**Llgl2 LLGL scribble cell polarity complex component 2, Mus musculus**

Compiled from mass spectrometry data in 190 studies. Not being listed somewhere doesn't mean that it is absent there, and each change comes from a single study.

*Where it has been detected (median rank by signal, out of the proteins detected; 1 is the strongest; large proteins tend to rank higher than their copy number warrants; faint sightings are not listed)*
glomeruli [no. 870 of 9700 (1 study)]
proximal colon [no. 850 of 5900 (1 study)]
podocytes [no. 830 of 5500 (2 studies, 660 to 990)]
distal colon [no. 870 of 6000 (1 study)]
gastric epithelial cells [no. 800 of 4400 (1 study)]
ileum [no. 1000 of 6100 (1 study)]
small intestine epithelium [no. 900 of 4200 (2 studies, 810 to 990)]
colon epithelium (Mus musculus with Citrobacter rodentium) [no. 1100 of 6300 (1 study)]
lung adenocarcinoma cells [no. 1200 of 5500 (1 study)]
colon epithelial cells [no. 1200 of 4700 (5 studies, 560 to 2500)]
mIMCD-3 cells [no. 1200 of 5100 (2 studies, 920 to 1500)]
kidney glomerulus [no. 1600 of 8800 (1 study)]
colon (Mus musculus with Citrobacter rodentium) [no. 1300 of 4700 (1 study)]
cecum [no. 1300 of 4200 (1 study)]
pancreatic cancer organoids [no. 1400 of 5100 (1 study)]
lung [no. 1600 of 6000 (16 studies, middle half 1400 to 2100)]
pancreatic cancer cells [no. 1800 of 7100 (1 study)]
stomach [no. 1900 of 7700 (3 studies, 1800 to 3200)]
intestinal epithelial cells [no. 1900 of 7300 (1 study)]
glomerulus [no. 1600 of 5100 (4 studies, 1600 to 2400)]
kidney [no. 1800 of 5700 (19 studies, middle half 1200 to 2300)]
blastocyst [no. 1600 of 4400 (3 studies, 1600 to 2100)]
large intestine [no. 2000 of 7300 (1 study)]
lung tumor [no. 1800 of 5500 (1 study)]
cortical thymic epithelial cells [no. 1300 of 2900 (1 study)]
colon [no. 1700 of 4800 (7 studies, 530 to 3000)]
kidney medullary cells [no. 1600 of 4200 (1 study)]
intestinal organoids [no. 1900 of 5300 (2 studies, 1700 to 2000)]
embryonic stem cells [no. 1900 of 5000 (24 studies, middle half 1500 to 2600)]
intestinal crypts [no. 1700 of 3800 (2 studies, 1200 to 2100)]
submandibular gland [no. 1700 of 3900 (1 study)]
Paneth cells (Mus musculus with Salmonella enterica) [no. 1900 of 4600 (1 study)]
hepatoma cells [no. 2600 of 8600 (1 study)]
AML12 cells [no. 1800 of 4100 (3 studies, 1200 to 3200)]
alveolar type 2 cells [no. 1700 of 3700 (1 study)]
Paneth cells [no. 1900 of 4600 (1 study)]
Hepa 1-6 cells [no. 2500 of 7800 (1 study)]
CGR8 cells [no. 2200 of 6000 (1 study)]
gastruloids [no. 2000 of 5000 (1 study)]
neural retina [no. 2300 of 6200 (2 studies, 2200 to 2400)]
pancreas [no. 2600 of 7400 (2 studies, 2100 to 3000)]
pluripotent stem cells [no. 2500 of 7000 (1 study)]
late 2-cell embryo [no. 2200 of 5200 (2 studies, 1800 to 2500)]
mesangial cells [no. 1800 of 3500 (1 study)]
MIN6 cells [no. 2800 of 8300 (1 study)]
small cell lung cancer cells [no. 2400 of 5700 (1 study)]
sublingual gland [no. 2000 of 3900 (1 study)]
jejunum [no. 2400 of 5400 (3 studies, 1500 to 2800)]
intestine [no. 2900 of 7600 (3 studies, 1800 to 4300)]
small intestine [no. 2700 of 6000 (2 studies, 2300 to 3000)]
naive CD4+ T cells [no. 2400 of 4500 (1 study)]
LM3 cells [no. 2800 of 5800 (1 study)]
retina [no. 2500 of 4500 (9 studies, middle half 1300 to 2500)]
hepatocytes [no. 3100 of 7100 (2 studies, 2800 to 3500)]
pancreatic epithelial cells [no. 2800 of 5400 (1 study)]
kidney tubules [no. 3000 of 6100 (2 studies, 2900 to 3000)]
iKras PDAC cells [no. 2800 of 5100 (1 study)]
late 1-cell embryo [no. 2800 of 5200 (2 studies, 2200 to 3400)]
brain endothelial cells [no. 3300 of 7200 (1 study)]
pancreatic islets [no. 3600 of 8400 (3 studies, 2400 to 3700)]
fetal liver HSPCs [no. 2400 of 3800 (1 study)]
liver [no. 3100 of 6000 (37 studies, middle half 2500 to 3900)]
MH22a cells [no. 3200 of 6300 (1 study)]
reprogrammed hepatocytes [no. 2500 of 3800 (1 study)]
sperm [no. 2600 of 4200 (1 study)]
embryo [no. 3200 of 5700 (1 study)]
MII oocytes [no. 3100 of 5200 (2 studies, 2700 to 3600)]
spleen [no. 4200 of 8100 (2 studies, 2500 to 5900)]
embryonic fibroblasts [no. 3600 of 5600 (2 studies, 1900 to 5300)]
paw skin [no. 4100 of 6900 (2 studies, 4100 to 4200)]
cultured microglia [no. 4300 of 7000 (1 study)]
striatum [no. 4600 of 7800 (1 study)]
mini-oocytes [no. 4200 of 6000 (1 study)]
posterior presomitic mesoderm [no. 4900 of 7400 (1 study)]
thoracic aorta [no. 5100 of 7900 (1 study)]
somites [no. 5100 of 7500 (1 study)]
skeletal muscle [no. 5100 of 7500 (2 studies, 4400 to 5800)]
anterior presomitic mesoderm [no. 5200 of 7500 (1 study)]
thymus [no. 5500 of 8000 (1 study)]

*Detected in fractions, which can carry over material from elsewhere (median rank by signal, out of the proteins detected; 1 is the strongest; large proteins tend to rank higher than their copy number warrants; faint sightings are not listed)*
intestinal organoids, mitochondria [no. 400 of 2700 (1 study)]
embryonic stem cells, nuclear extract [no. 600 of 3800 (1 study)]
kidney, extracted fraction [no. 490 of 2300 (1 study)]
lung, extracellular vesicles [no. 950 of 3600 (1 study)]
lung, nuclear extract [no. 1900 of 7400 (1 study)]

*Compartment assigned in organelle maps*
plasma membrane (UniProt gives cytoplasm) [E14TG2a cells]

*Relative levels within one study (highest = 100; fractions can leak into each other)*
podocytes 100, mesangial cells 35, glomerular endothelial cells 5
kidney 100, liver 47, brain 22
blastocyst 100, 8-cell embryo 83, 4-cell embryo 80, late 2-cell embryo 70, down to MII oocytes 38
kidney 100, liver 68, brain 39
lung 100, stomach 92, large intestine 85, kidney 62, down to gonadal adipose tissue 19
fractions of 4T1 cells: small extracellular vesicles 100, motile vesicles 79, large extracellular vesicles 64, blebbisomes 61, down to 2800 g pellet 24

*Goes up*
blastocysts from C57BL/6J female x PWK/PhJ male mice, cultured in vitro from 8-cell embryos vs full-grown oocytes of C57BL/6J female mice; blastocyst vs full-grown oocyte: quantified only in Blastocyst (n=2)
brain of C57BL/6J mice; 4 weeks vs 1 week of age: 1.8× (n=9)
immortalized mouse embryonic fibroblasts; Lonp1 siRNA knockdown (48 h) vs non-targeting siRNA: quantified only in LONP1 KD (n=3)
immortalized mouse embryonic fibroblasts; Clpp knockout plus Lonp1 knockdown vs control: quantified only in CLPP KO + LONP1 KD (n=3)
immortalized mouse embryonic fibroblasts; Lonp1 siRNA knockdown vs non-targeting siRNA, both in Clpp knockout cells: quantified only in CLPP KO + LONP1 KD (n=3)
46C mouse embryonic stem cells; 2i + LIF medium vs serum + LIF medium: 2.1× (n=2)
cultured mouse keratinocytes co-cultured with dermal fibroblasts; Foxn1 overexpression vs GFP control, both in normoxia: 2×
cultured mouse keratinocytes co-cultured with dermal fibroblasts; Foxn1 overexpression vs GFP control, both in hypoxia: 2.1×
kidney of C57BL/6J mice; 4 weeks vs 1 week of age: 1.6× (n=10)
cultured primary mouse mast cells; IgE and IL-33 vs untreated: 2.2× (n=4)
mouse embryonic fibroblast (MEF) cells; osmotic stress (sucrose 450 mosm/L, 24 h) vs control medium, both mock transfected: 2× (n=5)
mouse embryonic fibroblast (MEF) cells; osmotic stress (sucrose 450 mosm/L, 24 h) vs control medium, both Bpgm knockdown: 1.8× (n=5)

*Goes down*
membrane fraction of bone marrow cells from INR leukemic mice cultured ex vivo; methyl beta-cyclodextrin (6 h) vs vehicle: 1.5× (n=3)
CD8+ T cells from wild-type mice; CD3/CD28 stimulation for 48 h vs not stimulated, Foxk1 knockout: 2.2× (n=4)
EpCAM+ colonic epithelial cells sorted from distal colon of C57BL/6 mice; wild-type C. rodentium-attached cells (6 dpi) vs uninfected: 1.6× (n=3)
EpCAM+ colonic epithelial cells sorted from distal colon of C57BL/6 mice; CRM12 C. rodentium-attached cells (6 dpi) vs uninfected: 1.4× (n=3)
mouse embryonic fibroblasts and early iPSC colonies during reprogramming with Yamanaka factors; CYLD-deficient vs wild-type, day 3 of reprogramming: 2.6× (n=3)
mouse embryonic fibroblasts and early iPSC colonies during reprogramming with Yamanaka factors; CYLD-deficient vs wild-type, day 4 of reprogramming: 3.3× (n=3)
mouse embryonic stem cells (E14TG2a) differentiated towards epiblast-like cells; 48 h of epiblast-like cell induction vs untreated: 3.6× (n=4)
mouse embryonic stem cells (E14TG2a) differentiated towards epiblast-like cells; 72 h of epiblast-like cell induction vs untreated: 3.4× (n=4)
mouse E14Tg2a embryonic stem cells; serum/LIF steady state vs 2iL ground state: 2.4× (n=3)
mouse E14Tg2a embryonic stem cells; epiblast-like stem cells (72 h) vs 2iL ground state: 2× (n=3)
mouse E14Tg2a embryonic stem cells; 2iL to serum/LIF for 3 days vs 2iL: 2.7× (n=3)
mouse E14Tg2a embryonic stem cells; 2iL to serum/LIF for 7 days vs 2iL: 2.3× (n=3)
mouse E14Tg2a embryonic stem cells; CHIR99021 only (PD0325901 withdrawn) for 1 day vs 2iL: 1.6× (n=3)
epiblast-like cells differentiated for 48 h from mouse J1 embryonic stem cells vs naive mouse J1 embryonic stem cells cultured in 2i/LIF; epiblast-like cells (48 h differentiation) vs naive embryonic stem cells, both wild type: 2.5× (n=3)
mouse embryonic stem cell-derived gastruloids; 48 h vs 0 h: 3.8× (n=3)
mouse embryonic stem cell-derived gastruloids; 72 h vs 0 h: 3.8× (n=3)
mouse embryonic stem cell-derived gastruloids; 96 h vs 0 h: 4.9× (n=3)
mouse embryonic stem cell-derived gastruloids; 120 h vs 0 h: 3.3× (n=3)
isolated glomeruli of mice; anti-THSD7A IgG vs control IgG, in wild-type mice: 1.5× (n=7)
mitochondria isolated from liver of adult C3H/HeJ mice; DEN-induced tumor vs saline-treated liver: 3× (n=8)
mitochondria isolated from liver of adult C3H/HeJ mice; DEN-induced tumor vs nontumor tissue of DEN-treated mice: 2.3× (n=9)
liver of adult male CD2F1 mice; C26 tumour-bearing cachexia vs PBS control, both vehicle-treated: 1.5× (n=4)
pancreatic islets of female mice; beta-cell Vps41 knockout vs floxed control: 1.8× (n=3)

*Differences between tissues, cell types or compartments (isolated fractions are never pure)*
FACS-sorted cells from mouse embryonic stem cell-derived gastruloids; BFP-positive vs reporter-negative cells: 5.4× higher (n=3)
FACS-sorted cells from mouse embryonic stem cell-derived gastruloids; RFP-positive vs reporter-negative cells: 2.3× higher (n=3)
Mus musculus; kidney vs brain: 4.4× higher (n=2)
Mus musculus; kidney vs brain: 2.5× higher (n=2)
Mus musculus nuclear extract; kidney vs liver, ZT10: 3.4× higher (n=3)
Mus musculus; liver vs brain: 2.1× higher (n=2)
Mus musculus; liver vs brain: 1.7× higher (n=2)
Mus musculus nuclear extract; lung vs liver, ZT7: 2.2× higher (n=3)
Mus musculus nuclear extract; lung vs liver, ZT10: 3.1× higher (n=3)
Mus musculus; mesangial cells vs endothelial cells: 6.6× higher (n=5)
Mus musculus; podocytes vs endothelial cells: 19× higher (n=5)
Mus musculus; outer nuclear layer vs photoreceptor segments, in control mice: 2× higher (n=6)
Mus musculus; epithelial cell-enriched fraction vs whole jejunum tissue: 1.5× higher (n=9)

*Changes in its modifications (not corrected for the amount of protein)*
S1006 phosphorylation (Q3TJ91): mouse NMuMG mammary epithelial cells stably expressing the indicated construct; full-length Fgfr2 overexpression vs GFP: 2.5× lower (n=4)
S1006 phosphorylation (Q3TJ91): mouse NMuMG mammary epithelial cells stably expressing the indicated construct; Fgfr2 lacking exon 18 overexpression vs GFP: 5.3× lower (n=4)
S1006 phosphorylation (Q3TJ91): mouse NMuMG mammary epithelial cells stably expressing the indicated construct; Fgfr2 lacking exon 18 vs full-length Fgfr2: 2.1× lower (n=4)
S1006 phosphorylation (Q3TJ91): mouse NMuMG mammary epithelial cells stably expressing the indicated construct; Fgfr2 lacking exon 18 fused to Bicc1 vs full-length Fgfr2 fused to Bicc1: 3.5× lower (n=3)
S1022 phosphorylation (Q3TJ91): mouse NMuMG mammary epithelial cells stably expressing the indicated construct; full-length Fgfr2 overexpression vs GFP: 2.1× lower (n=4)
S1022 phosphorylation (Q3TJ91): mouse NMuMG mammary epithelial cells stably expressing the indicated construct; Fgfr2 lacking exon 18 overexpression vs GFP: 3.9× lower (n=4)
S1022 phosphorylation (Q3TJ91): mouse NMuMG mammary epithelial cells stably expressing the indicated construct; Fgfr2 lacking exon 18 vs full-length Fgfr2: 1.8× lower (n=4)
S1022 phosphorylation (Q3TJ91): mouse NMuMG mammary epithelial cells stably expressing the indicated construct; Fgfr2 lacking exon 18 fused to Bicc1 vs full-length Fgfr2 fused to Bicc1: 1.9× lower (n=3)